== Lipids of human K562 leukemia cells under vehicle treatment (positive-mode LC-MS) [1-130 of 260] ==

K562 chronic myeloid leukemia cells were grown in suspension in serum-containing medium and exposed to saline vehicle for 24 hours. Lipids were taken from the organic phase of a methanol/MTBE/water extraction and measured by reversed-phase liquid chromatography–mass spectrometry in positive ion mode.

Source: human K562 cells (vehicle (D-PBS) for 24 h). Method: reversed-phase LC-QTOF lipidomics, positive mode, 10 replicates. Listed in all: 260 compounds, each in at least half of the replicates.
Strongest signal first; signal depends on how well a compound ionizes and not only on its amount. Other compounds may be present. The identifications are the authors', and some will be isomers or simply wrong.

  PC 34:1
  PC 36:2
  PC 36:1
  PC 32:1
  PC 30:0
  PC O-34:1
  PC 34:2
  PC 32:0
  PE 36:1
  SM 34:1;O2
  PE 36:2
  PC 36:4
  PC 38:2
  PC O-32:0
  PE O-34:2
  PC 34:0
  PC 38:6
  PC 38:4
  PC 36:3
  PC 38:5
  PC 40:7
  PE P-36:1 or PE O-36:2
  PE 38:4
  PC 33:1
  PC O-36:1
  PC 35:1
  PC 35:2
  PC 40:6
  Cholesterol
  TG 50:1
  LPC 16:0
  PE O-36:5
  PC P-36:1 or PC O-36:2
  PE O-38:5
  Cer 42:2;O2
  TG 52:2
  PC 40:5
  PC 38:1
  PC O-34:0
  TG 52:1
  Cer 18:1;O2/24:0
  SM 42:2;O2
  PE P-38:5 or PE O-38:6
  PC 30:1
  PC P-34:1 or PC O-34:2
  PC 28:0
  PC O-30:0
  PC P-36:3 or PC O-36:4
  LPC 18:0
  PE 34:2
  Cer 34:1;O2
  PC P-36:2 or PC O-36:3
  PC 33:0
  TG 48:0
  SM 36:2;O2
  PC P-38:5 or PC O-38:6
  PC 32:2
  PC O-33:1
  PC 34:3
  SM 42:1;O2
  GlcCer 42:1;O2
  SM 34:2;O2
  TG 56:1
  TG 58:1
  PC P-36:4 or PC O-36:5
  PC P-38:4 or PC O-38:5
  PC 36:5
  TG 48:1
  TG 58:2
  PE 36:4
  SM 40:1;O2
  PE P-40:5 or PE O-40:6
  PC P-38:6 or PC O-38:7
  PC O-36:3
  SM 40:2;O2
  TG 54:1
  TG 54:2
  TG 60:1
  LPE 18:0
  PC 42:2
  TG 50:2
  LPC 18:1
  PE O-36:3
  PE 38:6
  GlcCer 34:1;O2
  TG 60:2
  SM 36:1;O2
  PC O-38:4
  PC 36:0
  DG 34:1
  GlcCer 42:2;O2
  TG 54:3
  TG 46:0
  SM 34:0;O2
  PC P-34:2 or PC O-34:3
  LPC O-16:0
  PC P-40:5 or PC O-40:6
  Cer 40:1;O2
  PC P-36:5 or PC O-36:6
  PC 31:0
  CAR 16:0
  GlcCer 40:1;O2
  SM 32:1;O2
  PC O-32:1
  PC 44:2
  PC 40:4
  SM 33:1;O2
  SM 38:1;O2
  TG 56:2
  TG 60:3
  PC 31:1
  TG 62:2
  PC 40:0
  PC P-40:6 or PC O-40:7
  PC 35:3
  TG 58:0
  PC P-38:2 or PC O-38:3
  CAR 18:1
  PC 34:4
  TG 52:3
  PC 33:2
  PC P-40:4 or PC O-40:5
  SM 41:2;O2
  TG 62:1
  PC P-32:1 or PC O-32:2
  PC 42:0
  TG 46:1
  DG 36:2
  PE P-40:4 or PE O-40:5
  CE 18:1

Phosphatidylcholines dominate, led by PC 34:1 and PC 36:2, which is typical of cultured mammalian cells in positive ionization mode. The rest includes phosphatidylethanolamines, sphingomyelins, ceramides and triglycerides.